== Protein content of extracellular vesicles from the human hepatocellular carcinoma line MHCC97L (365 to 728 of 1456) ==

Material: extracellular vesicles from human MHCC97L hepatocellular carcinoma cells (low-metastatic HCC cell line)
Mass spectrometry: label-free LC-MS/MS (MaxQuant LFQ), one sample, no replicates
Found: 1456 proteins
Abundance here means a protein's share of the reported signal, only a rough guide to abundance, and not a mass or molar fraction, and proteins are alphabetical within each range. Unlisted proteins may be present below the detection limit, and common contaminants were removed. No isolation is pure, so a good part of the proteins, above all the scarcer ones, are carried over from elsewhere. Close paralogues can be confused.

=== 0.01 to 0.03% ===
ACACA Acetyl-CoA carboxylase 1: known location: cytoplasm and cytosol
ACAT2 Acetyl-CoA acetyltransferase, cytosolic: known location: cytoplasm and cytosol
ACOT7 Cytosolic acyl coenzyme A thioester hydrolase: known location: cytoplasm and cytosol
ACTN4 Alpha-actinin-4: known location: nucleus and cytoplasm
ADAM10 Disintegrin and metalloproteinase domain-containing protein 10: known location: cell membrane and Golgi
ADH1C/ADH1A Alcohol dehydrogenase 1C: known location: cytoplasm
AGL Glycogen debranching enzyme: known location: cytoplasm
AHCYL1/AHCYL2 S-adenosylhomocysteine hydrolase-like protein 1: known location: endoplasmic reticulum and cytoplasm
AIMP2 Aminoacyl tRNA synthase complex-interacting multifunctional protein 2: known location: cytoplasm and cytosol
AKR7A2 Aflatoxin B1 aldehyde reductase member 2: known location: mitochondrion and Golgi
ALDH2 Aldehyde dehydrogenase, mitochondrial: known location: mitochondrion
ALDOA Fructose-bisphosphate aldolase A: known location: cytoplasm and myofibril
ANXA1 Annexin A1: known location: nucleus and cytoplasm
ANXA5 Annexin A5
AP2A1 AP-2 complex subunit alpha-1: known location: cell membrane and membrane
AP2B1 AP-2 complex subunit beta: known location: cell membrane and membrane
AP3B1 AP-3 complex subunit beta-1: known location: cytoplasmic vesicle and clathrin-coated vesicle membrane
APLP2 Amyloid beta precursor like protein 2: known location: cell membrane and nucleus
APRT Adenine phosphoribosyltransferase: known location: cytoplasm
ARHGDIA Rho GDP-dissociation inhibitor 1: known location: cytoplasm
ARL8B ADP-ribosylation factor-like protein 8B: known location: late endosome membrane and lysosome
ARPC3 Actin-related protein 2/3 complex subunit 3: known location: cytoplasm and cytoskeleton
ASNS Asparagine synthetase [glutamine-hydrolyzing]
ASS1 Argininosuccinate synthase: known location: cytoplasm and cytosol
ATP6V1B2 V-type proton ATPase subunit B, brain isoform: known location: apical cell membrane and melanosome
B4GAT1 Beta-1,4-glucuronyltransferase 1: known location: Golgi
BHMT Betaine--homocysteine S-methyltransferase 1: known location: cytoplasm and cytosol
BLMH Bleomycin hydrolase: known location: cytoplasm and cytoplasmic granule
BLVRA Biliverdin reductase A: known location: cytoplasm and cytosol
BLVRB Flavin reductase (NADPH): known location: cytoplasm
BRCC3 Lys-63-specific deubiquitinase BRCC36: known location: nucleus and cytoplasm
BRWD3 Bromodomain and WD repeat-containing protein 3
CA12 Carbonic anhydrase 12: known location: membrane and cell membrane
CAD Multifunctional protein CAD: known location: cytoplasm and nucleus
CAPZA1 F-actin-capping protein subunit alpha-1: known location: cytoplasm and cytoskeleton
CAPZB F-actin-capping protein subunit beta: known location: cytoplasm and cytoskeleton
CBR3 Carbonyl reductase [NADPH] 3: known location: cytoplasm
CDK1 Cyclin-dependent kinase 1: known location: nucleus and cytoplasm
CLEC11A C-type lectin domain family 11 member A: known location: cytoplasm and secreted
CLTA Clathrin light chain A: known location: cytoplasmic vesicle membrane and membrane
CLUH Clustered mitochondria protein homolog
CMAS N-acylneuraminate cytidylyltransferase: known location: nucleus
CNDP2 Cytosolic non-specific dipeptidase: known location: cytoplasm
COPE Coatomer subunit epsilon: known location: cytoplasm and Golgi
COPS4 COP9 signalosome complex subunit 4: known location: cytoplasm and nucleus
CP Ceruloplasmin: known location: secreted
CPNE1 Copine-1: known location: nucleus and cytoplasm
CS Citrate synthase, mitochondrial: known location: mitochondrion
CSTF1 Cleavage stimulation factor subunit 1: known location: nucleus
CTSB Cathepsin B: known location: lysosome and melanosome
CTSC Dipeptidyl peptidase 1: known location: lysosome
CUL4B Cullin-4B: known location: cytoplasm and nucleus
CYFIP1 Cytoplasmic FMR1-interacting protein 1: known location: cytoplasm and perinuclear region
DCPS m7GpppX diphosphatase: known location: cytoplasm and nucleus
DDAH2 Putative hydrolase DDAH2: known location: cytoplasm and mitochondrion
DDX3X ATP-dependent RNA helicase DDX3X: known location: cell membrane and nucleus
DDX5 Probable ATP-dependent RNA helicase DDX5: known location: nucleus and nucleolus
DDX6 Probable ATP-dependent RNA helicase DDX6: known location: cytoplasm and p-body
DIAPH1 Protein diaphanous homolog 1: known location: cell membrane and cell projection
DIP2B Disco-interacting protein 2 homolog B: known location: cell projection and dendrite
DKK3 Dickkopf-related protein 3: known location: secreted
DNAJA1 DnaJ homolog subfamily A member 1: known location: membrane and cytoplasm
DNAJA2 DnaJ homolog subfamily A member 2: known location: membrane
DNPEP Aspartyl aminopeptidase: known location: cytoplasm
DPP9 Dipeptidyl peptidase 9: known location: cytoplasm and cytosol
DRG1 Developmentally-regulated GTP-binding protein 1: known location: nucleus and cytoplasm
DSTN Destrin
DYNC1LI1 Cytoplasmic dynein 1 light intermediate chain 1: known location: cytoplasm and chromosome
DYNLL1/DYNLL2 Dynein light chain 1, cytoplasmic: known location: cytoplasm and cytoskeleton
ECPAS Proteasome adapter and scaffold protein ECM29: known location: endoplasmic reticulum and endosome
EFTUD2 116 kDa U5 small nuclear ribonucleoprotein component: known location: nucleus
EHD2 EH domain-containing protein 2: known location: cell membrane and membrane
EIF2A Eukaryotic translation initiation factor 2A
EIF2B1 Translation initiation factor eIF2B subunit alpha: known location: cytoplasm and cytosol
EIF2B2 Translation initiation factor eIF2B subunit beta: known location: cytoplasm and cytosol
EIF3H Eukaryotic translation initiation factor 3 subunit H: known location: cytoplasm
EIF3K Eukaryotic translation initiation factor 3 subunit K: known location: nucleus and cytoplasm
EIF4A2 Eukaryotic initiation factor 4A-II
ELAC2 Zinc phosphodiesterase ELAC protein 2: known location: mitochondrion and nucleus
ENTPD5 Nucleoside diphosphate phosphatase ENTPD5: known location: endoplasmic reticulum and secreted
EPB41 Protein 4.1: known location: cytoplasm and cytoskeleton
F10 Coagulation factor X: known location: secreted
F13A1 Coagulation factor XIII A chain: known location: cytoplasm and secreted
F9 Coagulation factor IX: known location: secreted
FARSA Phenylalanine--tRNA ligase alpha subunit: known location: cytoplasm
FAT1 Protocadherin Fat 1: known location: cell membrane and nucleus
FEN1 Flap endonuclease 1: known location: nucleus and nucleolus
FMOD Fibromodulin: known location: secreted and extracellular space
FN3KRP Ketosamine-3-kinase
GALK2 N-acetylgalactosamine kinase
GART Trifunctional purine biosynthetic protein adenosine-3
GCNT3 Beta-1,3-galactosyl-O-glycosyl-glycoprotein beta-1,6-N-acetylglucosaminyltransferase 3: known location: Golgi
GLRX3 Glutaredoxin-3: known location: cytoplasm and cytosol
GMPPB Mannose-1-phosphate guanylyltransferase catalytic subunit beta: known location: cytoplasm
GOLGA3 Golgin subfamily A member 3: known location: cytoplasm and Golgi
GSPT1 Eukaryotic peptide chain release factor GTP-binding subunit ERF3A
GSTM3 Glutathione S-transferase Mu 3: known location: cytoplasm
GSTP1 Glutathione S-transferase P: known location: cytoplasm and mitochondrion
H2AC4/H2AC25/H2AC20 Histone H2A type 1-B/E: known location: nucleus and chromosome
H3C15 Histone H3.2: known location: nucleus and chromosome
HADH Hydroxyacyl-coenzyme A dehydrogenase, mitochondrial: known location: mitochondrion
HAT1 Histone acetyltransferase type B catalytic subunit: known location: nucleus and mitochondrion
HDAC2 Histone deacetylase 2: known location: nucleus and cytoplasm
HNRNPA2B1 Heterogeneous nuclear ribonucleoproteins A2/B1: known location: nucleus and nucleoplasm
HNRNPA3 Heterogeneous nuclear ribonucleoprotein A3: known location: nucleus
HNRNPF Heterogeneous nuclear ribonucleoprotein F: known location: nucleus and nucleoplasm
HNRNPH1 Heterogeneous nuclear ribonucleoprotein H: known location: nucleus and nucleoplasm
HNRNPUL1 Heterogeneous nuclear ribonucleoprotein U-like protein 1: known location: nucleus
HNRNPUL2 Heterogeneous nuclear ribonucleoprotein U-like protein 2: known location: nucleus
HSPD1 60 kDa heat shock protein, mitochondrial: known location: mitochondrion
IDE Insulin-degrading enzyme: known location: cytoplasm and cytosol
IDH1 Isocitrate dehydrogenase [NADP] cytoplasmic: known location: cytoplasm and cytosol
ILF2 Interleukin enhancer-binding factor 2: known location: nucleus and nucleolus
ILF3 Interleukin enhancer-binding factor 3: known location: nucleus and nucleolus
IMPA2 Inositol monophosphatase 2: known location: cytoplasm
ITGA6 Integrin alpha-6: known location: cell membrane
ITGB1 Integrin beta-1: known location: cell membrane and cell projection
ITGB3 Integrin beta-3: known location: cell membrane and cell projection
ITPA Inosine triphosphate pyrophosphatase: known location: cytoplasm
KPNA2 Importin subunit alpha-1: known location: cytoplasm and nucleus
LAMB1 Laminin subunit beta-1: known location: secreted and extracellular space
LAMC1 Laminin subunit gamma-1: known location: secreted and extracellular space
LAP3 Cytosol aminopeptidase: known location: cytoplasm
LCAT Phosphatidylcholine-sterol acyltransferase: known location: secreted
LDLR Low-density lipoprotein receptor: known location: cell membrane and membrane
LIMS1 LIM and senescent cell antigen-like-containing domain protein 1: known location: cell junction and focal adhesion
LMNA Prelamin-A/C: known location: nucleus and nucleoplasm
LRRC47 Leucine-rich repeat-containing protein 47
LYPLA1 Acyl-protein thioesterase 1: known location: cytoplasm and cell membrane
MAGOHB/MAGOH Protein mago nashi homolog 2: known location: nucleus
MAP2K1 Dual specificity mitogen-activated protein kinase kinase 1: known location: cytoplasm and cytoskeleton
MAPRE2 Microtubule-associated protein RP/EB family member 2: known location: cytoplasm and cytoskeleton
MARS1 Methionine--tRNA ligase, cytoplasmic: known location: cytoplasm and cytosol
MASP1 Mannan-binding lectin serine protease 1: known location: secreted
MAT2B Methionine adenosyltransferase 2 subunit beta
MCM2 DNA replication licensing factor MCM2: known location: nucleus and chromosome
MCM5 DNA replication licensing factor MCM5: known location: nucleus and chromosome
MFGE8 Lactadherin: known location: membrane and secreted
MPST 3-mercaptopyruvate sulfurtransferase: known location: cytoplasm and mitochondrion
MRC2 C-type mannose receptor 2: known location: membrane
MSN Moesin: known location: cell membrane and cytoplasm
MTPN Myotrophin: known location: cytoplasm and nucleus
MTREX Exosome RNA helicase MTR4: known location: nucleus and nucleoplasm
MTTP Microsomal triglyceride transfer protein large subunit: known location: endoplasmic reticulum and Golgi
MYG1 MYG1 exonuclease: known location: nucleus and nucleoplasm
NAE1 NEDD8-activating enzyme E1 regulatory subunit: known location: cell membrane
NAP1L4 Nucleosome assembly protein 1-like 4: known location: nucleus and cytoplasm
NME2/NME2P1 Nucleoside diphosphate kinase B: known location: cytoplasm and cell projection
NONO Non-POU domain-containing octamer-binding protein: known location: nucleus and nucleolus
NOP2 28S rRNA (cytosine(4447)-C(5))-methyltransferase: known location: nucleus and nucleolus
NPLOC4 Nuclear protein localization protein 4 homolog: known location: cytoplasm and cytosol
NQO2 Ribosyldihydronicotinamide dehydrogenase [quinone]: known location: cytoplasm
OGN Mimecan: known location: secreted and extracellular space
PAFAH1B2 Platelet-activating factor acetylhydrolase IB subunit alpha2: known location: cytoplasm
PAICS Bifunctional phosphoribosylaminoimidazole carboxylase/phosphoribosylaminoimidazole succinocarboxamide synthetase
PARVB Beta-parvin: known location: cell junction and focal adhesion
PCBP1 Poly(rC)-binding protein 1: known location: nucleus and cytoplasm
PCBP2 Poly(rC)-binding protein 2: known location: nucleus and cytoplasm
PCDH12 Protocadherin-12: known location: cell membrane and cell junction
PCNA Proliferating cell nuclear antigen: known location: nucleus
PDCD6 Programmed cell death protein 6: known location: endoplasmic reticulum and cytoplasmic vesicle
PGLS 6-phosphogluconolactonase: known location: cytoplasm
PLEK Pleckstrin
PLOD2 Procollagen-lysine,2-oxoglutarate 5-dioxygenase 2: known location: rough endoplasmic reticulum membrane
PMM2 Phosphomannomutase 2: known location: cytoplasm
POFUT1 GDP-fucose protein O-fucosyltransferase 1: known location: endoplasmic reticulum
POR NADPH--cytochrome P450 reductase: known location: endoplasmic reticulum
PPA1 Inorganic pyrophosphatase: known location: cytoplasm
PPAT Amidophosphoribosyltransferase
PPME1 Protein phosphatase methylesterase 1
PPP1R7 Protein phosphatase 1 regulatory subunit 7: known location: nucleus
PRPS1 Ribose-phosphate pyrophosphokinase 1
PRSS23 Serine protease 23: known location: secreted
PSMD10 26S proteasome non-ATPase regulatory subunit 10: known location: cytoplasm and nucleus
PSMD12 26S proteasome non-ATPase regulatory subunit 12
PSMD14 26S proteasome non-ATPase regulatory subunit 14
PSMD5 26S proteasome non-ATPase regulatory subunit 5
PSMD7 26S proteasome non-ATPase regulatory subunit 7
PSME2 Proteasome activator complex subunit 2
PSME3 Proteasome activator complex subunit 3: known location: nucleus and cytoplasm
PTER N-acetyltaurine hydrolase: known location: cytoplasm and cytosol
RAB2A Ras-related protein Rab-2A: known location: endoplasmic reticulum and melanosome
RAB5C Ras-related protein Rab-5C: known location: cell membrane and early endosome membrane
RAB6A/RAB6B Ras-related protein Rab-6A: known location: Golgi and cytoplasmic vesicle
RANGAP1 Ran GTPase-activating protein 1: known location: cytoplasm and nucleus
RCC1 Regulator of chromosome condensation: known location: nucleus and chromosome
RECQL ATP-dependent DNA helicase Q1: known location: nucleus
RNF213 E3 ubiquitin-protein ligase RNF213: known location: cytoplasm and cytosol
RPA1 Replication protein A 70 kDa DNA-binding subunit: known location: nucleus and pml body
RPA2 Replication protein A 32 kDa subunit: known location: nucleus and pml body
RPL22 Large ribosomal subunit protein eL22: known location: cytoplasm
RPL30 Large ribosomal subunit protein eL30: known location: cytoplasm
RPL9 Large ribosomal subunit protein uL6: known location: cytoplasm
RPS11 Small ribosomal subunit protein uS17: known location: cytoplasm and nucleus
RPS12 Small ribosomal subunit protein eS12: known location: cytoplasm and nucleus
RPS15A Small ribosomal subunit protein uS8: known location: cytoplasm and nucleus
RPS16 Small ribosomal subunit protein uS9: known location: cytoplasm and nucleus
RPS18 Small ribosomal subunit protein uS13: known location: cytoplasm
RPS20 Small ribosomal subunit protein uS10: known location: cytoplasm
RPS3A Small ribosomal subunit protein eS1: known location: cytoplasm and nucleus
RPS5 Small ribosomal subunit protein uS7: known location: cytoplasm and nucleus
RPS8 Small ribosomal subunit protein eS8: known location: cytoplasm and membrane
RRM1 Ribonucleoside-diphosphate reductase large subunit: known location: cytoplasm
RRP9 U3 small nucleolar RNA-interacting protein 2: known location: nucleus and nucleolus
RTN4 Reticulon-4: known location: endoplasmic reticulum and cell membrane
S100A10 Protein S100-A10
S100A6 Protein S100-A6: known location: nucleus and cytoplasm
SAE1 SUMO-activating enzyme subunit 1: known location: nucleus
SEC16A Protein transport protein Sec16A: known location: endoplasmic reticulum and Golgi
SEC23B Protein transport protein Sec23B: known location: cytoplasmic vesicle and copii-coated vesicle membrane
SEPTIN10 Septin-10: known location: cytoplasm and cytoskeleton
SF3A1 Splicing factor 3A subunit 1: known location: nucleus
SF3A3 Splicing factor 3A subunit 3: known location: nucleus
SF3B1 Splicing factor 3B subunit 1: known location: nucleus
SFPQ Splicing factor, proline- and glutamine-rich: known location: nucleus and cytoplasm
SKIC8 Superkiller complex protein 8: known location: nucleus and cytoplasm
SMS Spermine synthase
SNRNP40 U5 small nuclear ribonucleoprotein 40 kDa protein: known location: nucleus
SNRPD2 Small nuclear ribonucleoprotein Sm D2: known location: cytoplasm and cytosol
SNRPD3 Small nuclear ribonucleoprotein Sm D3: known location: cytoplasm and cytosol
SPTBN1 Spectrin beta chain, non-erythrocytic 1: known location: cytoplasm and cytoskeleton
SSRP1 FACT complex subunit SSRP1: known location: nucleus and nucleolus
STAG2 Cohesin subunit SA-2: known location: nucleus and chromosome
SULT1A4/SULT1A3 Sulfotransferase 1A4: known location: cytoplasm
SULT1C2 Sulfotransferase 1C2: known location: cytoplasm and lysosome
SUPT16H FACT complex subunit SPT16: known location: nucleus and chromosome
SWAP70 Switch-associated protein 70: known location: cytoplasm and cell membrane
SYNCRIP Heterogeneous nuclear ribonucleoprotein Q: known location: cytoplasm and microsome
TBL1XR1 F-box-like/WD repeat-containing protein TBL1XR1: known location: nucleus
TGFBR3 Transforming growth factor beta receptor type 3: known location: cell membrane and secreted
THOP1 Thimet oligopeptidase: known location: cytoplasm
TPP2 Tripeptidyl-peptidase 2: known location: cytoplasm and nucleus
TRIM28 Transcription intermediary factor 1-beta: known location: nucleus
TRNT1 CCA tRNA nucleotidyltransferase 1, mitochondrial: known location: mitochondrion and cytoplasm
TSKU Tsukushi: known location: secreted
TSN Translin: known location: cytoplasm and nucleus
TUBB2B Tubulin beta-2B chain: known location: cytoplasm and cytoskeleton
TXN Thioredoxin: known location: nucleus and cytoplasm
TXNDC5 Thioredoxin domain-containing protein 5: known location: endoplasmic reticulum
TXNL1 Thioredoxin-like protein 1: known location: cytoplasm and nucleus
TXNRD1 Thioredoxin reductase 1, cytoplasmic: known location: cytoplasm and nucleus
UGGT1 UDP-glucose:glycoprotein glucosyltransferase 1: known location: endoplasmic reticulum
USO1 General vesicular transport factor p115: known location: cytoplasm and cytosol
USP15 Ubiquitin carboxyl-terminal hydrolase 15: known location: cytoplasm and nucleus
USP5 Ubiquitin carboxyl-terminal hydrolase 5: known location: cytoplasm and stress granule
USP9X Ubiquitin carboxyl-terminal hydrolase 9X: known location: cytoplasm and cytosol
VASP Vasodilator-stimulated phosphoprotein: known location: cytoplasm and cytoskeleton
VAT1 Synaptic vesicle membrane protein VAT-1 homolog: known location: cytoplasm and mitochondrion
VIL1 Villin-1: known location: cytoplasm and cytoskeleton
VPS29 Vacuolar protein sorting-associated protein 29: known location: cytoplasm and membrane
WDR12 Ribosome biogenesis protein WDR12: known location: nucleus and nucleolus
WDR82 WD repeat-containing protein 82: known location: nucleus and chromosome
YA61 glyceraldehyde-3-phosphate dehydrogenase (NADP(+)) (phosphorylating)
YWHAH 14-3-3 protein eta

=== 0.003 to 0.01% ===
AP1M1 AP-1 complex subunit mu-1: known location: Golgi and cytoplasmic vesicle
AP2A2 AP-2 complex subunit alpha-2: known location: cell membrane and membrane
AP2M1 AP-2 complex subunit mu: known location: cell membrane and membrane
ARCN1 Coatomer subunit delta: known location: cytoplasm and Golgi
ARF4 ADP-ribosylation factor 4: known location: Golgi and membrane
ARHGAP17 Rho GTPase-activating protein 17: known location: membrane and cytoplasm
ARRB1 Beta-arrestin-1: known location: cytoplasm and nucleus
BSG Basigin: known location: melanosome and cell membrane
CAPNS1 Calpain small subunit 1: known location: cytoplasm and cell membrane
CD109 CD109 antigen: known location: cell membrane
CD81 CD81 antigen: known location: cell membrane and basolateral cell membrane
CNOT1 CCR4-NOT transcription complex subunit 1: known location: cytoplasm and p-body
CNTN1 Contactin-1: known location: cell membrane
CPNE3 Copine-3: known location: nucleus and cytoplasm
CPNE8 Copine-8
CUL3 Cullin-3: known location: nucleus and Golgi
CUL4A Cullin-4A
DDX21 Nucleolar RNA helicase 2: known location: nucleus and nucleolus
DKFZp686J1372 Tyrosine-protein kinase receptor
DNAJB1 DnaJ homolog subfamily B member 1: known location: cytoplasm and nucleus
DYNC1I2 Cytoplasmic dynein 1 intermediate chain 2: known location: cytoplasm and cytoskeleton
EIF5B Eukaryotic translation initiation factor 5B: known location: cytoplasm
EMG1 Ribosomal RNA small subunit methyltransferase NEP1: known location: nucleus and nucleolus
EML2 Echinoderm microtubule-associated protein-like 2: known location: cytoplasm and cytoskeleton
ERP44 Endoplasmic reticulum resident protein 44: known location: endoplasmic reticulum
ETFA Electron transfer flavoprotein subunit alpha, mitochondrial: known location: mitochondrion
FAP Prolyl endopeptidase FAP: known location: cell surface and cell membrane
FLII Protein flightless-1 homolog: known location: nucleus and cytoplasm
GALM Galactose mutarotase: known location: cytoplasm
GCN1 Stalled ribosome sensor GCN1: known location: cytoplasm
GDI2 Rab GDP dissociation inhibitor beta: known location: cytoplasm and membrane
GLUD1/GLUD2 Glutamate dehydrogenase 1, mitochondrial: known location: mitochondrion and endoplasmic reticulum
GMDS GDP-mannose 4,6 dehydratase
GPRC5C G-protein coupled receptor family C group 5 member C: known location: cell membrane and cytoplasmic vesicle membrane
GPX3 Glutathione peroxidase 3: known location: secreted
GSTA3 Glutathione S-transferase A3: known location: cytoplasm
GYS1 Glycogen [starch] synthase, muscle
HGD Homogentisate 1,2-dioxygenase
HLA-A HLA class I histocompatibility antigen, A alpha chain: known location: cell membrane and endoplasmic reticulum
HNRNPD Heterogeneous nuclear ribonucleoprotein D0: known location: nucleus and cytoplasm
HTATIP2 Protein HTATIP2: known location: cytoplasm
IGF2R Cation-independent mannose-6-phosphate receptor: known location: Golgi and endosome membrane
ILK Scaffold protein ILK: known location: cell junction and focal adhesion
IPO5 Importin-5: known location: cytoplasm and nucleus
IREB2 Iron-responsive element-binding protein 2: known location: cytoplasm
KLC1 Kinesin light chain 1
KPNA4 Importin subunit alpha-3: known location: cytoplasm and nucleus
LMCD1 LIM and cysteine-rich domains protein 1: known location: cytoplasm and nucleus
M6PR Cation-dependent mannose-6-phosphate receptor: known location: lysosome
MACF1 Microtubule-actin cross-linking factor 1, isoforms 1/2/3/4/5: known location: cytoplasm and cytoskeleton
MCTS1/MCTS2 Malignant T-cell-amplified sequence 1: known location: cytoplasm
MSTO1 Protein misato homolog 1: known location: mitochondrion and cytoplasm
NAA10 N-alpha-acetyltransferase 10: known location: cytoplasm and nucleus
NAGK N-acetyl-D-glucosamine kinase
NCBP1 Nuclear cap-binding protein subunit 1: known location: nucleus and cytoplasm
NCL Nucleolin: known location: nucleus and nucleolus
NIT1 Deaminated glutathione amidase: known location: mitochondrion and cytoplasm
NRP1 Neuropilin-1: known location: secreted and mitochondrion
NSF Vesicle-fusing ATPase: known location: cytoplasm
NT5C2 Cytosolic purine 5'-nucleotidase: known location: cytoplasm and cytosol
NUP43 Nucleoporin Nup43: known location: chromosome and centromere
OAS1 2'-5'-oligoadenylate synthase 1: known location: cytoplasm and mitochondrion
OAS3 2'-5'-oligoadenylate synthase 3: known location: cytoplasm and nucleus
OSBP Oxysterol-binding protein 1: known location: cytoplasm and cytosol
PDIA6 Protein disulfide-isomerase A6: known location: endoplasmic reticulum and cell membrane
PFKM ATP-dependent 6-phosphofructokinase, muscle type: known location: cytoplasm
PFN2 Profilin
PGM3 Phosphoacetylglucosamine mutase
PPA2 Inorganic pyrophosphatase 2, mitochondrial: known location: mitochondrion
PPP6C Serine/threonine-protein phosphatase 6 catalytic subunit: known location: mitochondrion and cytoplasm
PREP Prolyl endopeptidase: known location: cytoplasm
PRPSAP2 Phosphoribosyl pyrophosphate synthase-associated protein 2
PSMD4 26S proteasome non-ATPase regulatory subunit 4
PSMD8 26S proteasome non-ATPase regulatory subunit 8
PSME4 Proteasome activator complex subunit 4: known location: cytoplasm and cytosol
PTGFRN Prostaglandin F2 receptor negative regulator: known location: endoplasmic reticulum and Golgi
PTK2B Protein-tyrosine kinase 2-beta: known location: cytoplasm and perinuclear region
PUS7 Pseudouridylate synthase 7 homolog: known location: nucleus
QDPR Dihydropteridine reductase
QTRT1 Queuine tRNA-ribosyltransferase catalytic subunit 1: known location: cytoplasm and mitochondrion
RAB1B Ras-related protein Rab-1B: known location: cytoplasm and membrane
RBM8A RNA-binding protein 8A: known location: nucleus and cytoplasm
RBX1 E3 ubiquitin-protein ligase RBX1: known location: cytoplasm and nucleus
RNPEP Aminopeptidase B: known location: secreted
RPL7A Large ribosomal subunit protein eL8: known location: cytoplasm
RPS14 Small ribosomal subunit protein uS11: known location: cytoplasm and nucleus
RPS25 Small ribosomal subunit protein eS25: known location: cytoplasm
S100P Protein S100-P: known location: nucleus and cytoplasm
SCAMP3 Secretory carrier-associated membrane protein 3: known location: membrane
SGTA Small glutamine-rich tetratricopeptide repeat-containing protein alpha: known location: cytoplasm and nucleus
SLC1A5 Neutral amino acid transporter B(0): known location: cell membrane and melanosome
SMU1 WD40 repeat-containing protein SMU1: known location: cytoplasm and nucleus
SNRPA1 U2 small nuclear ribonucleoprotein A': known location: nucleus
SNRPE Small nuclear ribonucleoprotein E: known location: cytoplasm and cytosol
SQSTM1 Sequestosome-1: known location: cytoplasmic vesicle and autophagosome
STIP1 Stress-induced-phosphoprotein 1: known location: cytoplasm and nucleus
TBCD Tubulin-specific chaperone D: known location: cell junction and tight junction
TIMP3 Metalloproteinase inhibitor 3: known location: secreted and extracellular space
TNPO3 Transportin-3: known location: nucleus and cytoplasm
TOMM70 Mitochondrial import receptor subunit TOM70: known location: mitochondrion
TOP1 DNA topoisomerase 1: known location: nucleus and nucleolus
TTYH3 Protein tweety homolog 3: known location: cell membrane
UBE2M NEDD8-conjugating enzyme Ubc12
UBE3A Ubiquitin-protein ligase E3A: known location: cytoplasm and nucleus
USP39 Ubiquitin carboxyl-terminal hydrolase 39: known location: nucleus
VPS26A Vacuolar protein sorting-associated protein 26A: known location: cytoplasm and endosome membrane
WARS1 Tryptophan--tRNA ligase, cytoplasmic: known location: cytoplasm
WDR5 WD repeat-containing protein 5: known location: nucleus
WDR77 Methylosome protein WDR77: known location: nucleus and cytoplasm
XPO7 Exportin-7: known location: cytoplasm and nucleus